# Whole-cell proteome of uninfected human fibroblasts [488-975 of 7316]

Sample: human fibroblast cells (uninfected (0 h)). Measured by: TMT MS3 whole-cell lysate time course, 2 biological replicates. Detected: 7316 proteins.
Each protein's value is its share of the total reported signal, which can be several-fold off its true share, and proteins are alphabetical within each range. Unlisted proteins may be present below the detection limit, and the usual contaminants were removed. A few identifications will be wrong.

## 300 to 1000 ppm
- ABCF1
- ACADVL
- ACO1
- ACSL3
- ADRM1
- AHCTF1
- AHCY
- AKAP13
- AKR1A1
- ALDH18A1
- ALDH9A1
- AP2M1
- ARHGAP35
- ARHGDIA
- ARPC1B
- ASPH
- ATL3
- BAG3
- BZW1
- CAP2
- CAPRIN1
- CAPZB
- CAVIN3
- CBR1
- CCAR1
- CCAR2
- CCN1
- CD44
- CENPF
- CEP170
- CIT
- COBLL1
- COL5A2
- COLGALT1
- CRYBG1
- CTSB
- CUL3
- CUX1
- DAB2
- DBNL
- DDX23
- DDX6
- DES
- DHX29
- DIDO1
- DNM1L
- DOCK1
- DOCK10
- DOCK5
- DOCK7
- EDC4
- EHBP1
- EHD1
- EIF2A
- EIF2S3
- EIF3D
- EIF3E
- EIF4A3
- EPS8
- ERBIN
- FAM120A
- FARSB
- FILIP1L
- FKBP4
- FNDC3A
- FUBP3
- FYCO1
- GART
- GBF1
- GEMIN5
- GLOD4
- GLS
- GLUD1
- GMPS
- GPI
- GSTM2
- GSTO1
- H1-3
- H1-5
- HADHB
- HARS1
- HEATR1
- HERC4
- HEXB
- HGS
- HK2
- HNRNPC
- HNRNPDL
- HNRNPUL1
- HSPA2
- IDE
- IDH1
- IDH2
- IFI16
- IGF2BP2
- IKBIP
- IMPDH2
- INF2
- KANK2
- KARS1
- KIF4A
- LAMB1
- LAMB2
- LDHB
- LIMCH1
- LMOD1
- LTBP1
- LUZP1
- MCM4
- MCM6
- MRC2
- MSH6
- MTHFD1L
- MTOR
- MYL6B
- MYO1E
- NARS1
- NBAS
- NCKAP1
- NCOR2
- NIBAN2
- NOMO2
- NRDC
- NSUN2
- NUCB2
- NUP214
- NUP93
- OGDH
- OLA1
- P3H1
- PABPC1
- PARK7
- PARP4
- PCBP3
- PCM1
- PDCD11
- PGD
- PGM1
- PHGDH
- PHLDB1
- PLOD3
- PNN
- POLR2A
- PPP2R1A
- PREP
- PSMA5
- PSMA6
- PSMC1
- PSMC4
- PSMC5
- PSMC6
- PSMD11
- PSMD3
- PXDN
- PXN
- RAB3GAP2
- RAB7A
- RAPH1
- RBM25
- RDX
- RO60
- RPA1
- RPL18A
- RPL21
- RPL23
- RPL34
- RPL7
- RPL7A
- RPS16
- RPS24
- RPSA
- RRM1
- RUVBL1
- RUVBL2
- SAE1
- SCFD1
- SEC61A1
- SEC63
- SEPTIN11
- SHROOM3
- SKIC3
- SLC3A2
- SMARCA4
- SMARCC2
- SPECC1L
- SRP68
- SRP72
- SRSF1
- ST13
- STK10
- SUPT5H
- SUPT6H
- SWAP70
- TFRC
- THRAP3
- TMED10
- TMX3
- TNS3
- TOP2A
- TPM2
- TUFM
- TXLNA
- TXNDC5
- TXNRD1
- UBA2
- UBAP2L
- UBE2N
- UFL1
- USP47
- USP5
- USP7
- VAPA
- VPS13C
- VPS35
- WARS1
- WASHC2A
- WASHC5
- WBP11
- XRN1
- XRN2
- YLPM1
- YWHAB
- YWHAH
- ZNF638

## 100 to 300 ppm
- ACACA
- ACAN
- ACAP2
- ACAT1
- ACOT7
- ACSL4
- ACTR1A
- ADD1
- AFDN
- AHSA1
- AIFM1
- AIMP1
- AKR1B1
- AMPD2
- ANKFY1
- ANXA11
- ANXA4
- APEH
- APPL2
- ARHGAP18
- ARHGEF17
- ARPC3
- ATAD3B
- ATP5F1C
- ATP6V1A
- ATXN2
- ATXN2L
- BCLAF1
- BIRC6
- BTF3
- CAMK2D
- CAMSAP2
- CAPN1
- CAPZA1
- CCN2
- CCT6A
- CD2AP
- CDC5L
- CDV3
- CHAMP1
- CHMP4B
- CLASP2
- CMPK1
- COPS2
- COPS4
- CORO1B
- CRYBG3
- CS
- CTPS1
- CUL2
- CUL5
- CYB5R3
- DCTN2
- DDX19B
- DDX27
- DDX39B
- DDX42
- DNM2
- DPP3
- EHBP1L1
- EHD3
- EIF3I
- EIF4G3
- ENAH
- EPS15
- EPS15L1
- ERAP1
- ERO1A
- ETF1
- EXOC8
- FBLN1
- FKBP15
- FSTL1
- FXR1
- FXR2
- G3BP1
- GBE1
- GCC2
- GIGYF2
- GLRX3
- GOLGA2
- GOLGA5
- GOLIM4
- GOPC
- GSTM3
- GTPBP4
- H2AX
- HCFC1
- HDGF
- HOOK3
- HP1BP3
- HSD17B4
- HTATSF1
- IGF2BP1
- IGF2BP3
- ILF2
- IPO7
- ITGA2
- ITGA3
- ITSN1
- KHDRBS1
- KIF15
- KIF23
- KNTC1
- LAP3
- LETM1
- LIG3
- LMAN1
- LMCD1
- LONP1
- LRRC47
- LRRC59
- LTA4H
- LTN1
- MAGED2
- MAPRE1
- MCM5
- MCM7
- MDH1
- MICAL3
- MLEC
- MME
- MON2
- MRE11
- MTA2
- MTCL1
- MTCL2
- MTDH
- MYCBP2
- NAPG
- NAV1
- NCAPD2
- NCAPG
- NDUFS1
- NEK7
- NEMF
- NIPBL
- NOLC1
- NOP2
- NUCB1
- NUP133
- NUP205
- OPA1
- OPTN
- PAFAH1B1
- PAK2
- PAPSS2
- PARP14
- PBRM1
- PCBP1
- PCBP2
- PCYT1A
- PDIA6
- PDLIM1
- PDXDC1
- PGM3
- PHF3
- PICALM
- PITPNB
- PLCB3
- PLXNB2
- POGLUT3
- POTEF
- PPP1CA
- PPP1R18
- PPP2R5D
- PRPF3
- PRRC2A
- PSAT1
- PSIP1
- PSMA7
- PSMD13
- PSME1
- PTGS1
- PTMA
- PTMS
- PTPN11
- PTPN12
- PTPN13
- PUF60
- PYGL
- RAB3GAP1
- RABGAP1
- RAN
- RAP1GDS1
- RBMX
- RCC2
- RHOA
- RNF20
- RNPEP
- RPL12
- RPL13A
- RPL17
- RPL30
- RPL35A
- RPL6
- RPL8
- RPLP0P6
- RPN2
- RPS12
- RPS6
- RSF1
- RSL1D1
- RSU1
- SAFB2
- SARS1
- SART1
- SART3
- SBDS
- SCP2
- SCRN1
- SEC23IP
- SEPTIN10
- SERPINB6
- SH3GL1
- SH3KBP1
- SH3PXD2B
- SHMT2
- SKIC2
- SLTM
- SMARCA5
- SMTN
- SNRNP70
- SNX1
- SNX6
- SNX9
- SPATS2L
- SQOR
- SRPRA
- SSRP1
- STAG2
- STAT3
- STMN1
- SUB1
- SYMPK
- SYNE3
- SYNM
- TACC1
- TCERG1
- TES
- THUMPD1
- TIAL1
- TMED2
- TMEM263
- TMOD3
- TMPO
- TRIOBP
- TRIP12
- TUBA1C
- UBE2V1
- UBR5
- UBTF
- UHRF1
- UNC45A
- UTP20
- VASP
- VAT1
- VBP1
- WDR44
- XPNPEP1
- XPO5
- YBX1
- ZC3HAV1
- ZMYND8